Protein content of whole day-5 adult Caenorhabditis elegans hermaphrodites fed control RNAi bacteria (rows 1–260 of 781)

Synchronized wild-type hermaphrodites were raised to adulthood and then fed bacteria carrying an empty RNAi vector, which serves as the control for feeding RNAi experiments. They were kept on 5-fluoro-2′-deoxyuridine to block progeny production and collected as whole animals on day 5 of adulthood. The bacteria were washed off before the worms were lysed in urea.

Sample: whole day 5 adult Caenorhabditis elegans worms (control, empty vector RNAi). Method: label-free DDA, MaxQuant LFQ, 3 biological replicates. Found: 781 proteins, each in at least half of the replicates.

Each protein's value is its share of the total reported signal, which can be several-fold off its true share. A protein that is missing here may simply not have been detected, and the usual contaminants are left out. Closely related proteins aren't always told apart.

| rank | gene | accession | name | abundance (%) | detected in |
| --- | --- | --- | --- | --- | --- |
| 1 | vit-6 | P18948 | Vitellogenin-6 | 6 | 3/3 |
| 2 | vit-2 | P05690 | Vitellogenin-2 | 5 | 3/3 |
| 3 | unc-54 | P02566 | Myosin-4 | 4.7 | 3/3 |
| 4 | lev-11 | Q22866 | Tropomyosin isoforms a/b/d/f | 3.6 | 3/3 |
| 5 | vit-5 | P06125 | Vitellogenin-5 | 3.4 | 3/3 |
| 6 | eef-1A.1 | P53013 | Elongation factor 1-alpha | 2.2 | 3/3 |
| 7 | unc-15 | P10567 | Paramyosin | 2 | 3/3 |
| 8 | act-4/act-3/act-1/… | P10986 | Actin-4 | 1.9 | 3/3 |
| 9 | lfi-1 | H2L0I3 | Rootletin-like coiled-coil domain-containing protein | 1.6 | 3/3 |
| 10 | mlc-1/mlc-2 | P19625 | Myosin regulatory light chain 1 | 1.6 | 3/3 |
| 11 | ifb-1 | Q19289 | Intermediate filament protein ifb-1 | 1.4 | 3/3 |
| 12 | hsp-1 | P09446 | Heat shock protein hsp-1 | 1.4 | 3/3 |
| 13 | mup-2 | Q27371 | Troponin T | 1.1 | 3/3 |
| 14 | myo-3 | P12844 | Myosin-3 | 1 | 3/3 |
| 15 | myo-5 | Q21000 | MYOsin heavy chain structural genes | 0.98 | 3/3 |
| 16 | mlc-3 | P53014 | Myosin, essential light chain | 0.9 | 3/3 |
| 17 | atp-1 | Q9XXK1 | ATP synthase subunit alpha, mitochondrial | 0.9 | 3/3 |
| 18 | tnt-2 | Q7Z072 | Troponin T | 0.86 | 3/3 |
| 19 | far-1 | P34382 | Fatty-acid and retinol-binding protein 1 | 0.85 | 3/3 |
| 20 | lea-1 | H2FLK8 | Plant Late Embryo Abundant (LEA) related | 0.76 | 3/3 |
| 21 | lec-1 | P36573 | 32 kDa beta-galactoside-binding lectin | 0.71 | 3/3 |
| 22 | sod-1 | P34697 | Superoxide dismutase [Cu-Zn] | 0.7 | 3/3 |
| 23 | CELE_E04F6.8 | Q19063 | Cuticle protein | 0.68 | 3/3 |
| 24 | mua-6 | O02365 | Intermediate filament protein ifa-2 | 0.67 | 3/3 |
| 25 | rps-19 | O18650 | Small ribosomal subunit protein eS19 | 0.65 | 3/3 |
| 26 | ant-1.1 | O45865 | ADP/ATP translocase | 0.65 | 3/3 |
| 27 | eef-2 | P29691 | Elongation factor 2 | 0.61 | 3/3 |
| 28 | dct-16 | D4YWC3 | DAF-16/FOXO Controlled, germline Tumor affecting | 0.6 | 3/3 |
| 29 | mig-6 | O76840 | Papilin | 0.55 | 3/3 |
| 30 | par-5 | P41932 | 14-3-3-like protein 1 | 0.55 | 3/3 |
| 31 | ketn-1 | V6CLP5 | Kettin homolog | 0.53 | 3/3 |
| 32 | F46H5.3 | Q10454 | Probable arginine kinase F46H5.3 | 0.52 | 3/3 |
| 33 | ifa-1 | P90901 | Intermediate filament protein ifa-1 | 0.52 | 3/3 |
| 34 | myo-1 | P02567 | Myosin-1 | 0.5 | 3/3 |
| 35 | vab-10 | G5ECP9 | Spectrin beta chain | 0.47 | 3/3 |
| 36 | myo-2 | P12845 | Myosin-2 | 0.47 | 3/3 |
| 37 | nmy-1 | Q20641 | Myosin-11 | 0.47 | 3/3 |
| 38 | ttr-15 | Q22288 | Transthyretin-like protein 15 | 0.46 | 2/3 |
| 39 | vig-1 | H2KYR1 | Hyaluronan/mRNA-binding protein domain-containing protein | 0.46 | 3/3 |
| 40 | ule-2 | Q067X2 | Uterine Lumin Expressed/locailized | 0.45 | 3/3 |
| 41 | srlf-7 | Q18577 | SXP/RAL-2 family protein Ani s 5-like cation-binding domain-containing protein | 0.45 | 3/3 |
| 42 | ttr-51 | O62289 | Transthyretin-like family protein | 0.44 | 3/3 |
| 43 | vit-4 | P18947 | Vitellogenin-4 | 0.43 | 3/3 |
| 44 | msp-152/msp-63/msp-49/… | Q23519 | Major sperm protein 152 | 0.41 | 3/3 |
| 45 | unc-87 | P37806 | Protein unc-87 | 0.4 | 3/3 |
| 46 | clec-63 | O45444 | C-type LECtin | 0.39 | 3/3 |
| 47 | npa-1 | G5EF32 | Nematode polyprotein allergen related, post-translationnally cleaved, the diverse 14.5 kDa cleavage products bind lipids and retinol (164.6 kD) (Npa-1) | 0.39 | 3/3 |
| 48 | crt-1 | P27798 | Calreticulin | 0.38 | 3/3 |
| 49 | fipr-21 | Q20277 | FIP (Fungus-Induced Protein) Related | 0.38 | 3/3 |
| 50 | hsp-90 | Q18688 | Heat shock protein 90 | 0.38 | 3/3 |
| 51 | mif-2 | Q18785 | MIF-like protein mif-2 | 0.36 | 3/3 |
| 52 | lmn-1 | Q21443 | Lamin-1 | 0.35 | 3/3 |
| 53 | rpl-7 | O01802 | Large ribosomal subunit protein uL30 | 0.35 | 3/3 |
| 54 | cpr-6 | P43510 | Cathepsin B-like cysteine proteinase 6 | 0.33 | 3/3 |
| 55 | unc-22 | Q23551 | Twitchin | 0.33 | 3/3 |
| 56 | fln-1 | D0IMZ7 | Calponin-homology (CH) domain-containing protein | 0.33 | 3/3 |
| 57 | rsp-3 | Q9NEW6 | Probable splicing factor, arginine/serine-rich 3 | 0.32 | 3/3 |
| 58 | aco-2 | P34455 | Probable aconitate hydratase, mitochondrial | 0.32 | 3/3 |
| 59 | hsp-25 | Q86GU1 | SHSP domain-containing protein | 0.32 | 3/3 |
| 60 | gdh-1 | Q23621 | Glutamate dehydrogenase | 0.31 | 3/3 |
| 61 | dim-1 | Q18066 | Disorganized muscle protein 1 | 0.31 | 3/3 |
| 62 | clik-1 | Q23050 | Calponin-like protein OV9M | 0.31 | 3/3 |
| 63 | CELE_E04F6.9 | Q19064 | Periplasmic protein | 0.3 | 3/3 |
| 64 | aldo-2 | P46563 | Fructose-bisphosphate aldolase 2 | 0.3 | 3/3 |
| 65 | eif-3.L | Q95QW0 | Eukaryotic translation initiation factor 3 subunit L | 0.3 | 3/3 |
| 66 | gst-24 | Q93694 | glutathione transferase | 0.29 | 3/3 |
| 67 | ftn-2 | Q9TYS3 | Ferritin | 0.29 | 3/3 |
| 68 | nap-1 | Q19007 | Nucleosome assembly protein 1-like 1 | 0.29 | 3/3 |
| 69 | CELE_Y22D7AL.10 | Q965Q1 | 10 kDa heat shock protein, mitochondrial | 0.27 | 3/3 |
| 70 | eef-1B.2 | Q9U2H9 | Probable elongation factor 1-beta/1-delta 2 | 0.26 | 3/3 |
| 71 | tbb-2 | P52275 | Tubulin beta-2 chain | 0.25 | 3/3 |
| 72 | pck-1 | O44906 | Phosphoenolpyruvate carboxykinase [GTP] | 0.25 | 3/3 |
| 73 | hex-1 | Q22492 | Beta-hexosaminidase A | 0.25 | 3/3 |
| 74 | CELE_F49E2.5 | Q565D2 | Nucleolar protein 16 | 0.25 | 3/3 |
| 75 | eat-6 | P90735 | Sodium/potassium-transporting ATPase subunit alpha | 0.24 | 3/3 |
| 76 | rab-11.1 | O01803 | Ras-related protein rab-11.1 | 0.24 | 3/3 |
| 77 | hsp-6 | P11141 | Heat shock protein hsp-6 | 0.24 | 3/3 |
| 78 | vgln-1 | Q17832 | K Homology domain-containing protein | 0.24 | 3/3 |
| 79 | rpl-21 | P34334 | Large ribosomal subunit protein eL21 | 0.24 | 2/3 |
| 80 | far-2 | P34383 | Fatty-acid and retinol-binding protein 2 | 0.24 | 3/3 |
| 81 | pdi-2 | Q17770 | Protein disulfide-isomerase 2 | 0.24 | 3/3 |
| 82 | cyc-2.1 | P19974 | Cytochrome c 2.1 | 0.24 | 3/3 |
| 83 | lbp-6 | O01812 | Fatty acid-binding protein homolog 6 | 0.23 | 3/3 |
| 84 | cyn-7 | P52015 | Peptidyl-prolyl cis-trans isomerase 7 | 0.23 | 3/3 |
| 85 | cmd-1 | O16305 | Calmodulin | 0.23 | 3/3 |
| 86 | rps-18 | O18240 | Small ribosomal subunit protein uS13 | 0.23 | 3/3 |
| 87 | his-1 | P62784 | Histone H4 | 0.22 | 3/3 |
| 88 | cts-1 | P34575 | Probable citrate synthase, mitochondrial | 0.22 | 3/3 |
| 89 | rpl-12 | P61866 | Large ribosomal subunit protein uL11 | 0.21 | 3/3 |
| 90 | pat-12 | Q95QA6 | Protein pat-12 | 0.21 | 3/3 |
| 91 | acaa-2 | O45552 | 3-ketoacyl-CoA thiolase, mitochondrial | 0.21 | 3/3 |
| 92 | acbp-1 | O01805 | Acyl-CoA-binding protein homolog 1 | 0.2 | 3/3 |
| 93 | CELE_H03A11.2 | G5EFE3 | NLPC_P60 domain-containing protein | 0.2 | 3/3 |
| 94 | unc-89 | O01761 | Muscle M-line assembly protein unc-89 | 0.2 | 3/3 |
| 95 | rps-2 | P51403 | Small ribosomal subunit protein uS5 | 0.2 | 2/3 |
| 96 | prdx-2 | A0A0K3AUJ9 | Peroxiredoxin prdx-2 | 0.19 | 3/3 |
| 97 | clik-2 | Q09936 | Calponin-like protein clik-2 | 0.19 | 3/3 |
| 98 | ttr-41 | Q86NH9 | Transthyretin-like family protein | 0.19 | 3/3 |
| 99 | alh-1 | Q20780 | Aldehyde dehydrogenase domain-containing protein | 0.19 | 3/3 |
| 100 | cpl-1 | O45734 | Cathepsin L-like | 0.19 | 3/3 |
| 101 | nlt-1 | Q23655 | Non-specific lipid-transfer protein-like 1 | 0.18 | 3/3 |
| 102 | rpl-19 | O02639 | Large ribosomal subunit protein eL19 | 0.18 | 3/3 |
| 103 | ran-1 | O17915 | GTP-binding nuclear protein ran-1 | 0.18 | 3/3 |
| 104 | spc-1 | G4S034 | Spectrin alpha chain | 0.18 | 3/3 |
| 105 | vha-12 | Q19626 | V-type proton ATPase subunit B 1 | 0.18 | 3/3 |
| 106 | ftt-2 | Q20655 | 14-3-3-like protein 2 | 0.17 | 3/3 |
| 107 | lro-1 | Q23179 | Lysosome-Related Organelle protein | 0.17 | 3/3 |
| 108 | hsp-60 | P50140 | Chaperonin homolog Hsp-60, mitochondrial | 0.17 | 3/3 |
| 109 | rpl-22 | P52819 | Large ribosomal subunit protein eL22 | 0.17 | 3/3 |
| 110 | lec-3 | Q09581 | 32 kDa beta-galactoside-binding lectin lec-3 | 0.16 | 3/3 |
| 111 | CELE_R05H5.3 | Q21763 | protein-disulfide reductase | 0.16 | 3/3 |
| 112 | smo-1 | P55853 | Small ubiquitin-related modifier | 0.16 | 3/3 |
| 113 | rpl-5 | P49405 | Large ribosomal subunit protein uL18 | 0.16 | 3/3 |
| 114 | ncs-2 | P36609 | Neuronal calcium sensor 2 | 0.16 | 3/3 |
| 115 | map-2 | H1UBK1 | Methionine aminopeptidase 2 | 0.16 | 3/3 |
| 116 | nucl-1 | O45181 | Nucleolin homolog 1 | 0.15 | 3/3 |
| 117 | CELE_T03F1.11 | P91423 | EF-hand domain-containing protein | 0.15 | 3/3 |
| 118 | clik-3 | O61848 | CaLponIn-liKe proteins | 0.15 | 3/3 |
| 119 | tct-1 | Q93573 | Translationally-controlled tumor protein homolog | 0.15 | 3/3 |
| 120 | atp-5 | Q17763 | ATP synthase subunit d, mitochondrial | 0.15 | 3/3 |
| 121 | eef-1G | P54412 | Probable elongation factor 1-gamma | 0.15 | 3/3 |
| 122 | lpd-5 | Q9N4L8 | NADH dehydrogenase [ubiquinone] iron-sulfur protein 4, mitochondrial | 0.15 | 3/3 |
| 123 | C17F4.7 | Q9BKP8 | MD-2-related lipid-recognition domain-containing protein | 0.15 | 3/3 |
| 124 | vha-8 | Q95X44 | V-type proton ATPase subunit E | 0.15 | 3/3 |
| 125 | hsp-43 | H2KYS1 | SHSP domain-containing protein | 0.15 | 3/3 |
| 126 | vha-13 | Q9XW92 | V-type proton ATPase catalytic subunit A | 0.15 | 3/3 |
| 127 | CELE_ZK813.3 | Q23604 | FIP (Fungus-Induced Protein) Related | 0.15 | 3/3 |
| 128 | tcc-1 | Q9GRZ9 | Ribosome-binding protein 1 | 0.14 | 3/3 |
| 129 | rpl-8 | Q9XVF7 | Large ribosomal subunit protein uL2 | 0.14 | 2/3 |
| 130 | CELE_F55B11.2 | O17891 | DUF19 domain-containing protein | 0.14 | 3/3 |
| 131 | pqn-22 | V6CKI4 | Zasp-like motif domain-containing protein | 0.14 | 3/3 |
| 132 | rpl-6 | P47991 | Large ribosomal subunit protein eL6 | 0.14 | 3/3 |
| 133 | T28D9.1 | Q10020 | Uncharacterized protein T28D9.1 | 0.14 | 3/3 |
| 134 | sars-1 | Q18678 | Probable serine--tRNA ligase, cytoplasmic | 0.13 | 3/3 |
| 135 | pdi-1 | Q17967 | Protein disulfide-isomerase 1 | 0.13 | 3/3 |
| 136 | tcer-1 | Q95PX9 | Transcription elongation regulator 1 | 0.13 | 3/3 |
| 137 | fln-2 | A0A0K3AVI4 | Calponin-homology (CH) domain-containing protein | 0.13 | 3/3 |
| 138 | manf-1 | Q9N3B0 | Mesencephalic astrocyte-derived neurotrophic factor homolog | 0.13 | 3/3 |
| 139 | clic-1 | P90961 | Clathrin light chain | 0.13 | 3/3 |
| 140 | cdc-48.1 | P54811 | Transitional endoplasmic reticulum ATPase homolog 1 | 0.13 | 3/3 |
| 141 | cyn-1 | P52009 | Peptidyl-prolyl cis-trans isomerase 1 | 0.13 | 3/3 |
| 142 | mlc-4 | Q09510 | Myosin regulatory light chain | 0.13 | 3/3 |
| 143 | vit-1 | P55155 | Vitellogenin-1 | 0.13 | 2/3 |
| 144 | dig-1 | Q09165 | Mesocentin | 0.13 | 3/3 |
| 145 | rpl-17 | Q9BL19 | Large ribosomal subunit protein uL22 | 0.13 | 2/3 |
| 146 | iff-1 | P34563 | Eukaryotic translation initiation factor 5A-1 | 0.13 | 3/3 |
| 147 | ahcy-1 | P27604 | Adenosylhomocysteinase | 0.13 | 3/3 |
| 148 | Q86NC1 | Q86NC1 | Alpha-1,4 glucan phosphorylase | 0.12 | 3/3 |
| 149 | nol-58 | O45012 | Nop domain-containing protein | 0.12 | 3/3 |
| 150 | nasp-2 | O17687 | Tetratricopeptide SHNi-TPR domain-containing protein | 0.12 | 3/3 |
| 151 | rpl-13 | P91128 | Large ribosomal subunit protein eL13 | 0.12 | 3/3 |
| 152 | dlat-1 | Q19749 | Dihydrolipoyllysine-residue acetyltransferase component of pyruvate dehydrogenase complex, mitochondrial | 0.12 | 3/3 |
| 153 | ttr-16 | P55955 | Transthyretin-like protein 16 | 0.11 | 3/3 |
| 154 | unc-44 | Q17490 | AO66 ankyrin | 0.11 | 3/3 |
| 155 | mai-2 | O44441 | ATPase inhibitor mai-2, mitochondrial | 0.11 | 3/3 |
| 156 | ifa-4 | P90900 | Intermediate filament protein ifa-4 | 0.11 | 3/3 |
| 157 | kat-1 | Q22100 | Acetyl-CoA acetyltransferase homolog, mitochondrial | 0.11 | 3/3 |
| 158 | chdp-1 | P91027 | Calponin homology domain-containing protein | 0.11 | 3/3 |
| 159 | ajm-1 | A0A1C3NSL9 | Apical junction molecule ajm-1 | 0.11 | 3/3 |
| 160 | lec-2 | Q20684 | 32 kDa GBP | 0.11 | 3/3 |
| 161 | F37C4.5 | O44400 | Protein F37C4.5 | 0.11 | 3/3 |
| 162 | rps-21 | P49197 | Small ribosomal subunit protein eS21 | 0.11 | 3/3 |
| 163 | ubq-2/ubq-1 | P49632 | Ubiquitin-ribosomal protein eL40 fusion protein | 0.11 | 3/3 |
| 164 | ola-1 | P91917 | Obg-like ATPase 1 | 0.11 | 3/3 |
| 165 | rpl-24 | O01868 | Large ribosomal subunit protein eL24 | 0.11 | 3/3 |
| 166 | CELE_Y53G8AR.6 | Q9N3G0 | SAP domain-containing protein | 0.11 | 3/3 |
| 167 | CELE_Y43F8B.1 | Q9XWX8 | ZM domain-containing protein | 0.1 | 3/3 |
| 168 | CELE_T27E9.2 | O45864 | Cytochrome b-c1 complex subunit 6 | 0.1 | 3/3 |
| 169 | calu-1 | G5EBH7 | Reticulocalbin-3 | 0.1 | 3/3 |
| 170 | tag-273 | Q86CZ7 | LIM zinc-binding domain-containing protein | 0.1 | 3/3 |
| 171 | atn-1 | Q23158 | Alpha-actinin, sarcomeric | 0.1 | 3/3 |
| 172 | ndub-10 | Q93831 | NADH dehydrogenase [ubiquinone] 1 beta subcomplex subunit 10 | 0.1 | 3/3 |
| 173 | icd-1 | Q18885 | Transcription factor BTF3 homolog | 0.1 | 3/3 |
| 174 | rpt-5 | O76371 | 26S protease regulatory subunit 6A | 0.1 | 3/3 |
| 175 | lam-2 | Q18823 | Laminin-like protein lam-2 | 0.1 | 3/3 |
| 176 | ifb-2 | Q19286 | Intermediate filament protein ifb-2 | 0.099 | 3/3 |
| 177 | hsp-4 | P20163 | Endoplasmic reticulum chaperone BiP homolog | 0.098 | 3/3 |
| 178 | F08B12.4 | Q19191 | Uncharacterized protein F08B12.4 | 0.098 | 3/3 |
| 179 | CELE_F42A10.5 | Q20310 | Protein CDV3 homolog | 0.097 | 3/3 |
| 180 | rsp-1 | Q23121 | Probable splicing factor, arginine/serine-rich 1 | 0.097 | 3/3 |
| 181 | CELE_T24B8.3 | Q7JLZ9 | Prothymosin alpha | 0.097 | 3/3 |
| 182 | unc-108 | O01577 | Ras-related protein Rab-2 | 0.096 | 3/3 |
| 183 | atp-2 | P46561 | ATP synthase subunit beta, mitochondrial | 0.095 | 3/3 |
| 184 | sgt-1 | Q21746 | SGTA homodimerisation domain-containing protein | 0.095 | 3/3 |
| 185 | rnr-2 | P42170 | Ribonucleoside-diphosphate reductase small chain | 0.094 | 3/3 |
| 186 | ubql-1 | G5EFF7 | Ubiquilin | 0.093 | 3/3 |
| 187 | rop-1 | Q27274 | RNA-binding protein RO60 | 0.093 | 3/3 |
| 188 | mif-1 | Q9U228 | L-dopachrome isomerase | 0.093 | 3/3 |
| 189 | CELE_Y105C5B.5 | Q9U315 | DUF4440 domain-containing protein | 0.092 | 3/3 |
| 190 | spig-20 | Q95YC6 | Neuropeptide-Like Protein | 0.092 | 3/3 |
| 191 | dld-1 | O17953 | Dihydrolipoyl dehydrogenase, mitochondrial | 0.092 | 2/3 |
| 192 | gyg-1 | H2KYQ5 | Glycogenin-1 | 0.091 | 3/3 |
| 193 | rab-8 | G5EFC1 | Rab8 | 0.091 | 3/3 |
| 194 | far-3 | Q19478 | Fatty-acid and retinol-binding protein 1 | 0.089 | 3/3 |
| 195 | sca-1 | Q9XU13 | Calcium-transporting ATPase | 0.088 | 3/3 |
| 196 | clec-41 | P90732 | Cubilin | 0.088 | 3/3 |
| 197 | nmy-2 | G5EBY3 | Myosin-11 | 0.087 | 3/3 |
| 198 | arf-5 | G5EFK4 | ADP-ribosylation factor | 0.087 | 3/3 |
| 199 | ttr-2 | P34500 | Transthyretin-like protein 2 | 0.086 | 3/3 |
| 200 | hpo-34 | Q93636 | ZM domain-containing protein | 0.086 | 3/3 |
| 201 | dnc-2 | Q09248 | Probable dynactin subunit 2 | 0.086 | 3/3 |
| 202 | CELE_F19B10.4 | C7IVQ8 | Myosin-6-like | 0.083 | 3/3 |
| 203 | dss-1 | Q95Y72 | Probable 26S proteasome complex subunit dss-1 | 0.082 | 3/3 |
| 204 | vps-32.1 | Q18886 | Charged multivesicular body protein 4b | 0.08 | 3/3 |
| 205 | rps-9 | Q20228 | Small ribosomal subunit protein uS4 | 0.08 | 3/3 |
| 206 | CELE_W10C8.5 | O45011 | arginine kinase | 0.08 | 3/3 |
| 207 | pyp-1 | Q18680 | Inorganic pyrophosphatase 1 | 0.079 | 3/3 |
| 208 | adss-1 | P91134 | Adenylosuccinate synthetase | 0.078 | 3/3 |
| 209 | C39D10.7 | Q18529 | Chitin-binding type-2 domain-containing protein | 0.076 | 3/3 |
| 210 | ubxn-2 | Q9N2W5 | UBX domain-containing protein 2 | 0.076 | 3/3 |
| 211 | unc-27 | Q9GYF1 | Troponin I 2 | 0.076 | 3/3 |
| 212 | unc-70 | G5EG85 | Spectrin beta chain | 0.076 | 3/3 |
| 213 | let-805 | Q9UB29 | Fibronectin type-III domain-containing protein | 0.076 | 3/3 |
| 214 | plin-1 | A8WHP8 | Perilipin-1 homolog | 0.076 | 3/3 |
| 215 | vha-14 | P34462 | V-type proton ATPase subunit D | 0.075 | 3/3 |
| 216 | CELE_F53H4.2 | Q93778 | DUF19 domain-containing protein | 0.075 | 3/3 |
| 217 | tth-1 | O17389 | Thymosin beta | 0.075 | 3/3 |
| 218 | ret-1 | G5ECZ2 | Reticulon-like protein | 0.075 | 3/3 |
| 219 | cav-1 | Q94051 | Caveolin-1 | 0.074 | 3/3 |
| 220 | erm-1 | G5EES2 | Moesin/ezrin/radixin homolog 1 | 0.074 | 3/3 |
| 221 | ccg-1 | Q9NA39 | Conserved Cysteine/Glycine domain protein | 0.073 | 3/3 |
| 222 | rme-1 | Q9N5B7 | Dynamin-type G domain-containing protein | 0.073 | 3/3 |
| 223 | npp-21 | Q5WRT8 | TPR_MLP1_2 domain-containing protein | 0.072 | 3/3 |
| 224 | rpl-7A | Q966C6 | Large ribosomal subunit protein eL8 | 0.072 | 3/3 |
| 225 | let-754 | P34346 | Adenylate kinase | 0.072 | 3/3 |
| 226 | unc-52 | Q06561 | Basement membrane proteoglycan | 0.072 | 3/3 |
| 227 | asb-2 | Q19126 | ATP synthase F(0) complex subunit B2, mitochondrial | 0.071 | 3/3 |
| 228 | tba-2 | P34690 | Tubulin alpha-2 chain | 0.07 | 3/3 |
| 229 | acin-1 | P91156 | SAP domain-containing protein | 0.07 | 3/3 |
| 230 | CELE_K12C11.1 | O44995 | Xaa-Pro dipeptidase | 0.07 | 3/3 |
| 231 | C46G7.2 | O02141 | Uncharacterized protein | 0.07 | 3/3 |
| 232 | fum-1 | O17214 | Probable fumarate hydratase, mitochondrial | 0.07 | 3/3 |
| 233 | cey-2 | P91306 | CSD domain-containing protein | 0.068 | 3/3 |
| 234 | mel-32 | P50432 | Serine hydroxymethyltransferase | 0.068 | 3/3 |
| 235 | icl-1 | Q10663 | Bifunctional glyoxylate cycle protein | 0.068 | 3/3 |
| 236 | car-1 | Q9XW17 | Protein LSM14 homolog car-1 | 0.067 | 3/3 |
| 237 | attf-2 | O17406 | AT hook Transcription Factor family | 0.067 | 3/3 |
| 238 | alh-12 | Q7Z1Q2 | Aldehyde dehydrogenase domain-containing protein | 0.067 | 3/3 |
| 239 | C02B10.4 | O44444 | RRM domain-containing protein | 0.066 | 3/3 |
| 240 | dlg-1 | G5ECY0 | Disks large homolog 1 | 0.066 | 3/3 |
| 241 | rpl-32 | B7WN95 | 60S ribosomal protein L32 | 0.066 | 3/3 |
| 242 | ssb-1 | O01806 | Lupus La protein | 0.066 | 3/3 |
| 243 | rpl-18A | O44480 | Large ribosomal subunit protein eL20 | 0.065 | 3/3 |
| 244 | pat-2 | P34446 | Integrin alpha pat-2 | 0.065 | 3/3 |
| 245 | ctsa-1.1 | P52717 | Serine carboxypeptidase ctsa-1.1 | 0.065 | 3/3 |
| 246 | dnj-13 | Q20774 | DnaJ homolog subfamily B member 13 | 0.065 | 3/3 |
| 247 | rps-13 | P51404 | Small ribosomal subunit protein uS15 | 0.065 | 3/3 |
| 248 | ttr-24 | Q9XXR4 | TransThyretin-Related family domain | 0.064 | 3/3 |
| 249 | sams-1/sams-5/sams-4 | O17680 | Probable S-adenosylmethionine synthase 1 | 0.064 | 3/3 |
| 250 | adh-1 | Q17334 | Alcohol dehydrogenase 1 | 0.064 | 3/3 |
| 251 | rpl-26 | Q19869 | Large ribosomal subunit protein uL24 | 0.063 | 3/3 |
| 252 | gpc-2 | G5ECT6 | G protein gamma domain-containing protein | 0.063 | 3/3 |
| 253 | gsto-1 | P34345 | Glutathione transferase omega-1 | 0.063 | 3/3 |
| 254 | vha-11 | Q9XXU9 | V-type proton ATPase subunit C | 0.063 | 3/3 |
| 255 | snr-7 | Q9N4G9 | Probable small nuclear ribonucleoprotein G | 0.063 | 3/3 |
| 256 | tnc-2 | Q09665 | Troponin C, isoform 2 | 0.062 | 3/3 |
| 257 | ucr-1 | P98080 | Cytochrome b-c1 complex subunit 1, mitochondrial | 0.061 | 3/3 |
| 258 | rpl-10L | Q09533 | Large ribosomal subunit protein uL16 | 0.06 | 3/3 |
| 259 | fkb-2 | Q9U2Q8 | Peptidyl-prolyl cis-trans isomerase | 0.06 | 3/3 |
| 260 | CELE_F56D5.6 | I2HAJ8 | Dentin sialophosphoprotein-like | 0.06 | 3/3 |

Yolk proteins (vitellogenins VIT-6, VIT-2 and VIT-5) and body-wall muscle contractile proteins such as myosin UNC-54, tropomyosin and paramyosin rank highest, as expected for an adult hermaphrodite. Major sperm proteins also appear, since hermaphrodites make and store their own sperm.